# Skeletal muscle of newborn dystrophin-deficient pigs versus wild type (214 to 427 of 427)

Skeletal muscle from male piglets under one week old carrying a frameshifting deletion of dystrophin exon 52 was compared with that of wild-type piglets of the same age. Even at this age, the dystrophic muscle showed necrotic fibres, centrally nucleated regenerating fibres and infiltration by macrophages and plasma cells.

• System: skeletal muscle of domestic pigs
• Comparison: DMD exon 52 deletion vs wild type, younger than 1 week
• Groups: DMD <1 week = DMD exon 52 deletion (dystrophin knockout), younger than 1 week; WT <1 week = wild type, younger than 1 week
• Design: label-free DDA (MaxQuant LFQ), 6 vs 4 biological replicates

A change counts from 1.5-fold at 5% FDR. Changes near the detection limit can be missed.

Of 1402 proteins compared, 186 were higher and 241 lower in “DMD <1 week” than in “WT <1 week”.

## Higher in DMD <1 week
Gene or accession	Protein name	Fold	Consistent replicates
NP_001230622.1	heterogeneous nuclear ribonucleoproteins C1/C2 isoform 1	1.9x	6/6
XP_005670809.2	coronin-1C	1.9x	6/6
XP_020922719.1	LIM and SH3 domain protein 1 isoform X1	1.9x	6/6
NP_001182041.1	protein disulfide-isomerase A3 precursor	1.9x	6/6
NP_001231079.1	transgelin	1.9x	6/6
XP_020922136.1	acidic leucine-rich nuclear phosphoprotein 32 family member B	1.8x	5/5
XP_003129266.2	annexin A5	1.8x	6/6
XP_020953154.1	guanine nucleotide-binding protein G(I)/G(S)/G(T) subunit beta-1	1.8x	6/6
XP_005663429.1	tropomyosin alpha-3 chain isoform X13	1.8x	6/6
NP_001106165.1	heterogeneous nuclear ribonucleoprotein A/B	1.8x	6/6
XP_020938452.1	dipeptidyl peptidase 3 isoform X3	1.8x	6/6
NP_001302639.1	tubulin alpha-1A chain	1.8x	6/6
XP_020938978.1	eukaryotic translation initiation factor 4 gamma 2, partial	1.8x	6/6
XP_013851035.1	RNA-binding protein FUS isoform X1	1.8x	6/6
XP_020939457.1	interleukin enhancer-binding factor 3 isoform X4	1.8x	6/6
XP_003484071.1	calumenin isoform X1	1.7x	6/6
NP_001121929.1	pre-mRNA-processing factor 19	1.7x	6/6
XP_005657832.1	septin-7 isoform X5	1.7x	6/6
XP_003124036.3	catenin alpha-1	1.7x	6/6
HSP90B1	Endoplasmin	1.7x	6/6
XP_005652579.1	poly(rC)-binding protein 2 isoform X3	1.7x	6/6
MSN	Moesin	1.7x	6/6
XP_005653330.2	xaa-Pro dipeptidase	1.7x	6/6
GANAB	Neutral alpha-glucosidase AB	1.7x	6/6
XP_020929556.1	heterogeneous nuclear ribonucleoprotein F	1.7x	6/6
NP_001233132.1	ATP-dependent RNA helicase DDX3X	1.7x	6/6
MYL6	Myosin light polypeptide 6	1.7x	6/6
XP_001928080.1	mitotic checkpoint protein BUB3 isoform X2	1.7x	6/6
TMSB4	Thymosin beta-4	1.7x	6/6
XP_020950008.1	heterogeneous nuclear ribonucleoprotein L	1.7x	6/6
XP_020947146.1	probable ATP-dependent RNA helicase DDX17, partial	1.7x	6/6
NP_001230582.1	small nuclear ribonucleoprotein Sm D2	1.7x	6/6
XP_020933264.1	tumor protein D54 isoform X4	1.6x	6/6
XP_020939646.1	far upstream element-binding protein 2 isoform X2	1.6x	6/6
XP_020945244.1	transgelin-2	1.6x	6/6
XP_005666843.1	septin-11 isoform X8	1.6x	6/6
XP_020943521.1	14-3-3 protein theta	1.6x	6/6
AHCY	Adenosylhomocysteinase	1.6x	6/6
EIF4A3	Eukaryotic initiation factor 4A-III	1.6x	6/6
XP_005656654.1	integrin-linked protein kinase isoform X2	1.6x	6/6
XP_020919685.1	heterogeneous nuclear ribonucleoprotein K isoform X3	1.6x	6/6
XP_020929234.1	dihydropyrimidinase-related protein 2 isoform X2	1.6x	6/6
XP_020937850.1	small nuclear ribonucleoprotein-associated protein N isoform X1	1.6x	6/6
NP_001177156.1	NHP2-like protein 1	1.6x	6/6
XP_005654810.2	heterogeneous nuclear ribonucleoprotein M isoform X1	1.6x	6/6
NP_001171999.1	ran-specific GTPase-activating protein	1.6x	6/6
XP_020930257.1	septin-2 isoform X2	1.6x	6/6
XP_020943481.1	ATP-dependent RNA helicase DDX1	1.6x	6/6
XP_020934637.1	heterogeneous nuclear ribonucleoproteins A2/B1 isoform X1	1.6x	6/6
NP_001161113.1	copper transport protein ATOX1	1.6x	6/6
NP_001038037.3	myosin regulatory light chain 2 protein isoform 1	1.6x	5/6
NP_001230796.1	ruvB-like 2	1.6x	6/6
XP_003124114.4	dihydropyrimidinase-related protein 3	1.6x	6/6
XP_020921798.1	rho GDP-dissociation inhibitor 1 isoform X2	1.5x	6/6
NP_001230424.1	cytoplasmic dynein 1 intermediate chain 2	1.5x	6/6
XP_020924979.1	protein SEC13 homolog	1.5x	6/6
XP_020946096.1	poly(U)-binding-splicing factor PUF60 isoform X2	1.5x	6/6
NP_001302733.1	splicing factor U2AF 65 kDa subunit	1.5x	6/6
XP_005663466.1	interleukin enhancer-binding factor 2	1.5x	6/6
XP_003360037.3	protein-glutamine gamma-glutamyltransferase 2	1.5x	6/6
NP_001254763.1	protein disulfide-isomerase A4 precursor	1.5x	6/6
NP_001177142.1	small nuclear ribonucleoprotein F	1.5x	6/6
XP_020941908.1	guanine nucleotide-binding protein G(I)/G(S)/G(T) subunit beta-2	1.5x	6/6
XP_020951556.1	splicing factor, proline- and glutamine-rich isoform X1	1.5x	6/6
XP_020953005.1	transcription intermediary factor 1-beta isoform X3	1.5x	6/6
XP_020949905.1	vacuolar protein sorting-associated protein 35	1.5x	6/6
XP_005653595.2	kinesin light chain 1 isoform X9	1.5x	5/5

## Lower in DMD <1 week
Id	Protein	Fold	Consistent replicates
XP_005661458.2	NADH dehydrogenase	2.2x	6/6
ATP5F1A	ATP synthase F(1) complex subunit alpha, mitochondrial	2.2x	6/6
MT-ND2	NADH-ubiquinone oxidoreductase chain 2	2.2x	3/3
NP_001231575.1	NADH dehydrogenase	2.2x	6/6
XP_003133833.1	NADH dehydrogenase	2.2x	6/6
XP_003125491.1	cytochrome c1, heme protein, mitochondrial	2.2x	6/6
XP_005665516.1	cytochrome b-c1 complex subunit 6, mitochondrial isoform X1	2.2x	5/5
XP_001929445.4	ATP synthase subunit beta, mitochondrial	2.2x	6/6
CS	Citrate synthase, mitochondrial	2.2x	6/6
XP_013837621.1	elongation factor G, mitochondrial isoform X2	2.2x	2/2
XP_020957416.1	PDZ and LIM domain protein 5 isoform X10	2.2x	5/6
NP_001161107.1	isovaleryl-CoA dehydrogenase, mitochondrial	2.1x	6/6
ACO2	Aconitate hydratase, mitochondrial	2.1x	6/6
XP_020942457.1	NADH dehydrogenase	2.1x	6/6
NP_001231082.1	malate dehydrogenase, mitochondrial	2.1x	6/6
XP_005657046.1	fructose-bisphosphate aldolase C isoform X1	2.1x	6/6
XP_020942022.1	protein NipSnap homolog 2	2.1x	6/6
NP_001093665.1	eukaryotic initiation factor 4A-II	2.1x	5/6
XP_003359054.1	ES1 protein homolog, mitochondrial	2.1x	6/6
XP_020946138.1	alanine aminotransferase 1 isoform X4	2.1x	4/4
XP_003361930.1	NADH dehydrogenase	2.1x	6/6
XP_005672502.2	NADH dehydrogenase	2.1x	6/6
MT-ND4	NADH-ubiquinone oxidoreductase chain 4	2.1x	5/5
XP_003126608.2	NADH dehydrogenase	2.1x	6/6
XP_003122486.1	NADH dehydrogenase	2.1x	6/6
XP_020944390.1	triadin isoform X2	2.1x	3/3
NP_001177161.2	2,4-dienoyl-CoA reductase, mitochondrial	2.1x	5/6
DHDH	Trans-1,2-dihydrobenzene-1,2-diol dehydrogenase	2.1x	6/6
ACY1	Aminoacylase-1	2.1x	6/6
NP_001090953.1	cytochrome c oxidase subunit 7A2, mitochondrial	2.1x	5/5
XP_003122540.1	alpha-actinin-3 isoform X2	2x	6/6
XP_005670765.1	short-chain specific acyl-CoA dehydrogenase, mitochondrial isoform X1	2x	6/6
XP_001929141.1	ubiquinone biosynthesis monooxygenase COQ6, mitochondrial	2x	5/5
ETFB	Electron transfer flavoprotein subunit beta	2x	6/6
XP_013851302.1	fumarylacetoacetate hydrolase domain-containing protein 2	2x	6/6
ATP5PO	ATP synthase peripheral stalk subunit OSCP, mitochondrial	2x	6/6
XP_005666204.1	cytochrome c oxidase subunit 5A, mitochondrial	2x	6/6
NP_001001534.1	ryanodine receptor 1	2x	6/6
NP_001231613.1	ATP synthase subunit d, mitochondrial	2x	6/6
GOT2	Aspartate aminotransferase, mitochondrial	2x	6/6
ATP5ME	ATP synthase F(0) complex subunit e, mitochondrial	2x	6/6
XP_020931125.1	nebulin	2x	6/6
XP_020933449.1	carnitine O-acetyltransferase isoform X1	2x	5/5
NP_001230725.1	NADH dehydrogenase	2x	6/6
XP_020938417.1	carnosine synthase 1 isoform X2	2x	4/4
XP_020944232.1	calsequestrin-1 isoform X1	2x	6/6
XP_020947093.1	serine hydrolase-like protein 2 isoform X2	2x	4/4
DLD	Dihydrolipoyl dehydrogenase, mitochondrial	2x	6/6
IDH3A	Isocitrate dehydrogenase [NAD] subunit alpha, mitochondrial	2x	6/6
XP_020925256.1	glycogenin-1 isoform X2	2x	6/6
TPM1	Tropomyosin alpha-1 chain	2x	5/6
XP_003134971.2	cytochrome c-type heme lyase	2x	2/2
XP_020934876.1	3-hydroxyisobutyrate dehydrogenase, mitochondrial	2x	6/6
XP_003134775.1	NADH dehydrogenase	2x	6/6
NP_001090937.1	cytochrome c oxidase subunit NDUFA4	2x	6/6
HADH	Hydroxyacyl-coenzyme A dehydrogenase, mitochondrial	1.9x	6/6
XP_003480823.2	NADH dehydrogenase	1.9x	6/6
XP_020944848.1	junctophilin-1	1.9x	5/5
XP_005667358.1	acetyl-CoA acetyltransferase, mitochondrial isoform X1	1.9x	6/6
NP_001038040.1	isocitrate dehydrogenase	1.9x	6/6
XP_020942944.1	MICOS complex subunit MIC60 isoform X5	1.9x	6/6
XP_005663224.1	NADH dehydrogenase	1.9x	6/6
XP_020936634.1	tropomyosin beta chain isoform X1	1.9x	5/6
XP_003127107.1	heat shock protein beta-6	1.9x	6/6
XP_020955873.1	adenylyl cyclase-associated protein 2	1.9x	5/5
OXCT1	Succinyl-CoA:3-ketoacid coenzyme A transferase 1, mitochondrial	1.9x	6/6
XP_020950699.1	isochorismatase domain-containing protein 2 isoform X1	1.9x	4/4
XP_003359754.1	COP9 signalosome complex subunit 9	1.9x	2/2
XP_020942055.1	cytochrome c oxidase subunit 6A2, mitochondrial	1.9x	5/5
XP_005663867.1	thiosulfate sulfurtransferase isoform X2	1.9x	5/5
XP_020934722.1	2-oxoglutarate dehydrogenase, mitochondrial isoform X3	1.9x	6/6
NP_001230149.1	lon protease homolog, mitochondrial	1.9x	6/6
NP_001157479.1	isocitrate dehydrogenase	1.9x	6/6
NP_001231917.1	NADH dehydrogenase	1.9x	6/6
NP_001231332.1	electron transfer flavoprotein subunit alpha, mitochondrial	1.9x	6/6
NP_999159.1	dihydrolipoyllysine-residue acetyltransferase component of pyruvate dehydrogenase complex, mitochondrial precursor	1.9x	6/6
XP_013849177.1	protein NipSnap homolog 3A-like isoform X2	1.9x	6/6
XP_020930365.1	long-chain-fatty-acid--CoA ligase 1 isoform X1	1.8x	6/6
XP_003360292.2	pyruvate dehydrogenase E1 component subunit alpha, somatic form, mitochondrial	1.8x	6/6
XP_003124603.3	cytochrome b-c1 complex subunit 2, mitochondrial	1.8x	6/6
XP_020938399.1	NADH dehydrogenase	1.8x	5/5
XP_003481157.2	glycerol-3-phosphate phosphatase	1.8x	5/5
XP_020933179.1	junctophilin-2	1.8x	3/3
NP_001230595.1	alpha-actinin-2	1.8x	5/6
COX5B	Cytochrome c oxidase subunit 5B, mitochondrial	1.8x	6/6
XP_001926000.1	MICOS complex subunit MIC27 isoform X1	1.8x	6/6
XP_005667355.1	cullin-5 isoform X1	1.8x	6/6
NP_999292.2	superoxide dismutase	1.8x	6/6
XP_003129141.2	starch-binding domain-containing protein 1	1.8x	6/6
NP_001191699.1	ADP-ribose glycohydrolase MACROD1	1.8x	5/6
NP_001230567.1	maleylacetoacetate isomerase	1.8x	5/5
SDHA	Succinate dehydrogenase [ubiquinone] flavoprotein subunit, mitochondrial	1.8x	6/6
XP_003127335.2	sarcoplasmic reticulum histidine-rich calcium-binding protein	1.8x	6/6
XP_020944974.1	aspartyl/asparaginyl beta-hydroxylase isoform X1	1.8x	5/5
MYH2	Myosin-2	1.8x	6/6
XP_003126763.1	NADH dehydrogenase	1.8x	6/6
NP_001231066.1	ATP synthase subunit g, mitochondrial	1.8x	6/6
XP_001926664.3	cytochrome b-c1 complex subunit 1, mitochondrial isoform X4	1.8x	6/6
XP_005672173.1	NADH-ubiquinone oxidoreductase 75 kDa subunit, mitochondrial	1.8x	6/6
XP_003124094.3	NADH dehydrogenase	1.8x	5/5
SDHB	Succinate dehydrogenase [ubiquinone] iron-sulfur subunit, mitochondrial	1.8x	6/6
NP_001177126.1	NADH dehydrogenase	1.7x	6/6
SDHC	Succinate dehydrogenase cytochrome b560 subunit, mitochondrial	1.7x	5/5
XP_020942201.1	5-demethoxyubiquinone hydroxylase, mitochondrial isoform X2	1.7x	3/3
XP_003126645.3	tubulin alpha-8 chain	1.7x	5/5
ACADL	Long-chain specific acyl-CoA dehydrogenase, mitochondrial	1.7x	6/6
XP_003127050.1	cytochrome b-c1 complex subunit Rieske, mitochondrial	1.7x	6/6
XP_001927971.1	prostaglandin E synthase 2	1.7x	5/5
XP_003125231.4	leucine-rich PPR motif-containing protein, mitochondrial	1.7x	6/6
XP_020947615.1	methionine-R-sulfoxide reductase B3 isoform X2	1.7x	4/4
XP_020941276.1	histone-lysine N-methyltransferase SMYD1 isoform X1	1.7x	5/6
DLST	Dihydrolipoyllysine-residue succinyltransferase component of 2-oxoglutarate dehydrogenase complex, mitochondrial	1.7x	6/6
XP_005664555.1	cytochrome c oxidase subunit 6B1 isoform X1	1.7x	5/6
NP_001231327.1	pyruvate dehydrogenase E1 component subunit beta, mitochondrial	1.7x	6/6
NP_001123432.1	reticulon-2	1.7x	4/4
XP_020927108.1	ATP synthase-coupling factor 6, mitochondrial	1.7x	6/6
XP_005660263.1	histidine triad nucleotide-binding protein 2, mitochondrial isoform X2	1.7x	6/6
XP_003122917.2	pyruvate dehydrogenase protein X component, mitochondrial	1.7x	5/5
XP_013851951.1	NADH dehydrogenase	1.7x	6/6
XP_003129051.1	electron transfer flavoprotein-ubiquinone oxidoreductase, mitochondrial isoform X1	1.7x	6/6
NP_001172107.1	NADH dehydrogenase	1.7x	5/5
XP_001929028.1	glutaredoxin-related protein 5, mitochondrial	1.7x	4/4
XP_005674521.2	MICOS complex subunit MIC26	1.7x	5/5
VDAC1	Non-selective voltage-gated ion channel VDAC1	1.6x	6/6
XP_003359029.4	NADH dehydrogenase	1.6x	6/6
FH	Fumarate hydratase, mitochondrial	1.6x	6/6
XP_020939854.1	junctional sarcoplasmic reticulum protein 1	1.6x	6/6
XP_013853473.1	myosin-binding protein C, slow-type isoform X4	1.6x	5/6
NP_001090944.2	NADH dehydrogenase	1.6x	6/6
XP_003132745.1	60S ribosomal protein L24	1.6x	6/6
NP_001172101.1	ubiquinol-cytochrome c reductase binding protein	1.6x	6/6
XP_020934123.1		1.6x	6/6
XP_005669292.1	dehydrogenase/reductase SDR family member 7C isoform X2	1.6x	4/4
XP_003483483.2	2-methoxy-6-polyprenyl-1,4-benzoquinol methylase, mitochondrial	1.6x	4/4
XP_003354151.1	cAMP-dependent protein kinase catalytic subunit alpha isoform X2	1.6x	6/6
XP_003123248.1	mitochondrial import inner membrane translocase subunit TIM44	1.6x	5/5
NP_001231105.1	MICOS complex subunit MIC19	1.6x	6/6
XP_020931560.1	titin	1.6x	6/6
XP_003124563.3	elongation factor Tu, mitochondrial	1.6x	6/6
XP_020923285.1	clustered mitochondria protein homolog isoform X4	1.6x	4/4
NP_001240850.1	mannose-6-phosphate isomerase	1.6x	5/5
NP_001231460.1	thioredoxin-dependent peroxide reductase, mitochondrial	1.5x	6/6
XP_005663884.2	thioredoxin, mitochondrial isoform X1	1.5x	5/5
XP_020945028.1	acyl-protein thioesterase 1	1.5x	6/6
XP_005665357.1	myomesin-1 isoform X1	1.5x	6/6
XP_020926897.1	fragile X mental retardation syndrome-related protein 1 isoform X1	1.5x	6/6
NP_001241645.1	60 kDa heat shock protein, mitochondrial	1.5x	6/6